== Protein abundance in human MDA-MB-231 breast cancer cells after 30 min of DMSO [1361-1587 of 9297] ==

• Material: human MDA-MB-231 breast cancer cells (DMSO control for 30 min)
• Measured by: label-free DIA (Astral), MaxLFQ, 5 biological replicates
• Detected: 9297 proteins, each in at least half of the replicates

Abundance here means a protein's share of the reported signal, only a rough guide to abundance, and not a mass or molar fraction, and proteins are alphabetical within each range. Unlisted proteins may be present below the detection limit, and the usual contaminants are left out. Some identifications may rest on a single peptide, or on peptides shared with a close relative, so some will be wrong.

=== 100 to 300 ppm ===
• Low molecular weight phosphotyrosine protein phosphatase (ACP1)
• Delta-1-pyrroline-5-carboxylate synthase (ALDH18A1)
• AP-3 complex subunit delta-1 (AP3D1)
• ATP synthase F(0) complex subunit g, mitochondrial (ATP5MG)
• Adenylyl cyclase-associated protein 2 (CAP2)
• Ceramide synthase 2 (CERS2)
• Charged multivesicular body protein 5 (CHMP5)
• Cytochrome c oxidase subunit 6A1, mitochondrial (COX6A1)
• NADH-cytochrome b5 reductase 1 (CYB5R1)
• Proteasome adapter and scaffold protein ECM29 (ECPAS)
• Eukaryotic translation initiation factor 3 subunit J (EIF3J)
• Elongin-B (ELOB)
• Electron transfer flavoprotein subunit beta (ETFB)
• Constitutive coactivator of PPAR-gamma-like protein 1 (FAM120A)
• KH domain-containing, RNA-binding, signal transduction-associated protein 3 (KHDRBS3)
• Protein KRI1 homolog (KRI1)
• Mitochondrial proton/calcium exchanger protein (LETM1)
• Dual specificity mitogen-activated protein kinase kinase 1 (MAP2K1)
• Matrix metalloproteinase-14 (MMP14)
• Myosin-10 (MYH10)
• 2-oxoglutarate dehydrogenase complex component E1 (OGDH)
• PALM2-AKAP2 fusion protein (PALM2AKAP2)
• Inactive tyrosine-protein kinase PEAK1 (PEAK1)
• Procollagen-lysine,2-oxoglutarate 5-dioxygenase 1 (PLOD1)
• 26S proteasome non-ATPase regulatory subunit 10 (PSMD10)
• Phosphoserine phosphatase (PSPH)
• Regulator of G-protein signaling 10 (RGS10)
• Serine/arginine repetitive matrix protein 1 (SRRM1)
• Dolichyl-diphosphooligosaccharide--protein glycosyltransferase subunit STT3B (STT3B)
• Succinate--CoA ligase [ADP/GDP-forming] subunit alpha, mitochondrial (SUCLG1)
• TIP41-like protein (TIPRL)
• Vacuolar protein sorting-associated protein 4B (VPS4B)

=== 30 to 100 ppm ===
• ATP-binding cassette sub-family D member 3 (ABCD3)
• ATP-binding cassette sub-family F member 2 (ABCF2)
• Acetyl-CoA carboxylase 1 (ACACA)
• Apoptotic chromatin condensation inducer in the nucleus (ACIN1)
• Long-chain-fatty-acid--CoA ligase 5 (ACSL5)
• Aminoacylase-1 (ACY1)
• Double-stranded RNA-specific adenosine deaminase (ADAR)
• Adenylosuccinate lyase (ADSL)
• S-adenosylhomocysteine hydrolase-like protein 1 (AHCYL1)
• Aminoacyl tRNA synthase complex-interacting multifunctional protein 2 (AIMP2)
• GTP:AMP phosphotransferase AK3, mitochondrial (AK3)
• Aldehyde dehydrogenase, mitochondrial (ALDH2)
• Acylamino-acid-releasing enzyme (APEH)
• Arfaptin-1 (ARFIP1)
• ATP synthase F(0) complex subunit k, mitochondrial (ATP5MK)
• V-type proton ATPase subunit G 1 (ATP6V1G1)
• V-type proton ATPase subunit H (ATP6V1H)
• Large proline-rich protein BAG6 (BAG6)
• Pre-mRNA-splicing factor SPF27 (BCAS2)
• Branched-chain-amino-acid aminotransferase, mitochondrial (BCAT2)
• Calcium/calmodulin-dependent protein kinase type II subunit delta (CAMK2D)
• Cell cycle and apoptosis regulator protein 2 (CCAR2)
• PAT complex subunit CCDC47 (CCDC47)
• Cyclin-dependent kinase 2 (CDK2)
• Centrosome-associated protein CEP250 (CEP250)
• Chromodomain-helicase-DNA-binding protein 4 (CHD4)
• Cytosolic iron-sulfur assembly component 2B (CIAO2B)
• Conserved oligomeric Golgi complex subunit 2 (COG2)
• Procollagen galactosyltransferase 1 (COLGALT1)
• COMM domain-containing protein 9 (COMMD9)
• COP9 signalosome complex subunit 2 (COPS2)
• COP9 signalosome complex subunit 4 (COPS4)
• COP9 signalosome complex subunit 8 (COPS8)
• Cytochrome c oxidase subunit 5B, mitochondrial (COX5B)
• Cleavage and polyadenylation specificity factor subunit 7 (CPSF7)
• Protein CREG1 (CREG1)
• Adapter molecule crk (CRK)
• Crk-like protein (CRKL)
• Cytochrome b5 (CYB5A)
• Cytoplasmic FMR1-interacting protein 1 (CYFIP1)
• Lanosterol 14-alpha demethylase (CYP51A1)
• Putative hydrolase DDAH2 (DDAH2)
• ATP-dependent RNA helicase DDX18 (DDX18)
• Density-regulated protein (DENR)
• Dehydrogenase/reductase SDR family member 7 (DHRS7)
• ATP-dependent RNA helicase DHX8 (DHX8)
• Diablo IAP-binding mitochondrial protein (DIABLO)
• Disks large homolog 1 (DLG1)
• Dynamin-1-like protein (DNM1L)
• Dynein light chain Tctex-type 3 (DYNLT3)
• Probable RNA-binding protein EIF1AD (EIF1AD)
• Eukaryotic translation initiation factor 2A (EIF2A)
• Eukaryotic translation initiation factor 4B (EIF4B)
• Transcription and mRNA export factor ENY2 (ENY2)
• Epidermal growth factor receptor kinase substrate 8-like protein 2 (EPS8L2)
• Erlin-1 (ERLIN1)
• Electron transfer flavoprotein subunit alpha, mitochondrial (ETFA)
• FAS-associated death domain protein (FADD)
• Phenylalanine--tRNA ligase alpha subunit (FARSA)
• Peptidyl-prolyl cis-trans isomerase FKBP9 (FKBP9)
• Polypeptide N-acetylgalactosaminyltransferase 2 (GALNT2)
• Guanidinoacetate N-methyltransferase (GAMT)
• Guanine nucleotide-binding protein subunit alpha-11 (GNA11)
• Glucosamine-6-phosphate deaminase 1 (GNPDA1)
• EKC/KEOPS complex subunit GON7 (GON7)
• Glutathione reductase, mitochondrial (GSR)
• Glutathione S-transferase theta-2 (GSTT2/GSTT2B)
• General transcription factor II-I (GTF2I)
• Histone deacetylase 2 (HDAC2)
• Beta-hexosaminidase subunit beta (HEXB)
• Protein HEXIM1 (HEXIM1)
• Heme oxygenase 2 (HMOX2)
• Peroxisomal multifunctional enzyme type 2 (HSD17B4)
• Heat shock 70 kDa protein 4L (HSPA4L)
• Gamma-interferon-inducible protein 16 (IFI16)
• Interferon-induced protein with tetratricopeptide repeats 5 (IFIT5)
• Intraflagellar transport protein 25 homolog (IFT25)
• Immunoglobulin-binding protein 1 (IGBP1)
• Scaffold protein ILK (ILK)
• Importin-4 (IPO4)
• Integrin alpha-5 (ITGA5)
• Kinesin-like protein KIF11 (KIF11)
• Kinesin light chain 2 (KLC2)
• Neural cell adhesion molecule L1 (L1CAM)
• Lysosome-associated membrane glycoprotein 2 (LAMP2)
• LIM domain and actin-binding protein 1 (LIMA1)
• U6 snRNA-associated Sm-like protein LSm1 (LSM1)
• Lanosterol synthase (LSS)
• Cell growth-regulating nucleolar protein (LYAR)
• Alpha-mannosidase 2 (MAN2A1)
• Mitogen-activated protein kinase 14 (MAPK14)
• Methionine adenosyltransferase 2 subunit beta (MAT2B)
• Muscleblind-like protein 1 (MBNL1)
• DNA replication licensing factor MCM5 (MCM5)
• DNA replication licensing factor MCM6 (MCM6)
• Male-enhanced antigen 1 (MEA1)
• Methionine aminopeptidase 1 (METAP1)
• Proliferation marker protein Ki-67 (MKI67)
• Malectin (MLEC)
• mRNA turnover protein 4 homolog (MRTO4)
• DNA mismatch repair protein Msh6 (MSH6)
• N-alpha-acetyltransferase 50 (NAA50)
• RNA cytidine acetyltransferase (NAT10)
• BOS complex subunit NCLN (NCLN)
• NADH dehydrogenase [ubiquinone] 1 alpha subcomplex assembly factor 4 (NDUFAF4)
• NADH dehydrogenase [ubiquinone] 1 beta subcomplex subunit 11, mitochondrial (NDUFB11)
• NADH-ubiquinone oxidoreductase 75 kDa subunit, mitochondrial (NDUFS1)
• NADH dehydrogenase [ubiquinone] iron-sulfur protein 3, mitochondrial (NDUFS3)
• NADH dehydrogenase [ubiquinone] iron-sulfur protein 6, mitochondrial (NDUFS6)
• NADH dehydrogenase [ubiquinone] flavoprotein 1, mitochondrial (NDUFV1)
• Neudesin (NENF)
• Ribosyldihydronicotinamide dehydrogenase [quinone] (NQO2)
• Nuclear ubiquitous casein and cyclin-dependent kinase substrate 1 (NUCKS1)
• NudC domain-containing protein 1 (NUDCD1)
• Cleavage and polyadenylation specificity factor subunit 5 (NUDT21)
• Nuclear pore complex protein Nup155 (NUP155)
• Nuclear pore complex protein Nup93 (NUP93)
• OCIA domain-containing protein 1 (OCIAD1)
• Opioid growth factor receptor (OGFR)
• Oxysterol-binding protein 1 (OSBP)
• Serine/threonine-protein kinase OSR1 (OXSR1)
• PEST proteolytic signal-containing nuclear protein (PCNP)
• Sister chromatid cohesion protein PDS5 homolog A (PDS5A)
• Peflin (PEF1)
• Presequence protease, mitochondrial (PITRM1)
• Protein PML (PML)
• Pinin (PNN)
• Peptidyl-prolyl cis-trans isomerase D (PPID)
• Phostensin (PPP1R18)
• Serine/threonine-protein phosphatase 5 (PPP5C)
• Palmitoyl-protein thioesterase 1 (PPT1)
• PRA1 family protein 2 (PRAF2)
• cAMP-dependent protein kinase type II-alpha regulatory subunit (PRKAR2A)
• Protein kinase C alpha type (PRKCA)
• PC4 and SFRS1-interacting protein (PSIP1)
• Proteasome subunit beta type-9 (PSMB9)
• Ras-related protein Rab-18 (RAB18)
• Ras-related protein Rab-2B (RAB2B)
• Ras-related protein Rab-6A (RAB6A)
• Guanine nucleotide exchange factor MSS4 (RABIF)
• DNA repair protein RAD50 (RAD50)
• RNA-binding protein 14 (RBM14)
• RNA-binding motif, single-stranded-interacting protein 3 (RBMS3)
• GTP-binding protein Rheb (RHEB)
• RNA-binding protein RO60 (RO60)
• Ribosomal protein eL42-like (RPL36AL)
• Ribosomal L1 domain-containing protein 1 (RSL1D1)
• RUN and FYVE domain-containing protein 1 (RUFY1)
• Protein S100-A3 (S100A3)
• Scaffold attachment factor B1 (SAFB)
• Secretory carrier-associated membrane protein 1 (SCAMP1)
• Plasminogen activator inhibitor 1 (SERPINE1)
• Splicing factor 3B subunit 5 (SF3B5)
• SH3 domain-containing kinase-binding protein 1 (SH3KBP1)
• High affinity cationic amino acid transporter 1 (SLC7A1)
• Structural maintenance of chromosomes protein 2 (SMC2)
• Nonsense-mediated mRNA decay factor SMG8 (SMG8)
• U1 small nuclear ribonucleoprotein A (SNRPA)
• Sorting nexin-2 (SNX2)
• Sulfide:quinone oxidoreductase, mitochondrial (SQOR)
• Signal recognition particle subunit SRP68 (SRP68)
• Signal transducing adapter molecule 1 (STAM)
• Dolichyl-diphosphooligosaccharide--protein glycosyltransferase subunit STT3A (STT3A)
• Syntaxin-12 (STX12)
• Syntaxin-5 (STX5)
• SUN domain-containing protein 2 (SUN2)
• Serine/threonine-protein kinase TAO1 (TAOK1)
• Tax1-binding protein 3 (TAX1BP3)
• FAST kinase domain-containing protein 4 (TBRG4)
• Treacle protein (TCOF1)
• THO complex subunit 3 (THOC3)
• Thimet oligopeptidase (THOP1)
• Mitochondrial import inner membrane translocase subunit Tim13 (TIMM13)
• Mitochondrial import inner membrane translocase subunit TIM50 (TIMM50)
• Thymidine kinase, cytosolic (TK1)
• Transmembrane emp24 domain-containing protein 4 (TMED4)
• Transmembrane emp24 domain-containing protein 5 (TMED5)
• Transmembrane protein 205 (TMEM205)
• Transmembrane protein 256 (TMEM256)
• 182 kDa tankyrase-1-binding protein (TNKS1BP1)
• Torsin-1A-interacting protein 1 (TOR1AIP1)
• Torsin-1A-interacting protein 2 (TOR1AIP2)
• Tripeptidyl-peptidase 1 (TPP1)
• tRNA methyltransferase 10 homolog C (TRMT10C)
• Thioredoxin, mitochondrial (TXN2)
• UDP-N-acetylhexosamine pyrophosphorylase (UAP1)
• Ubiquitin-conjugating enzyme E2 H (UBE2H)
• Ubiquitin-conjugating enzyme E2 variant 2 (UBE2V2)
• Ubiquitin-like domain-containing CTD phosphatase 1 (UBLCP1)
• Nucleolar transcription factor 1 (UBTF)
• UDP-glucose:glycoprotein glucosyltransferase 1 (UGGT1)
• Uridine 5'-monophosphate synthase (UMPS)
• Cytochrome b-c1 complex subunit 8 (UQCRQ)
• YTH domain-containing family protein 3 (YTHDF3)
• Zinc finger protein 185 (ZNF185)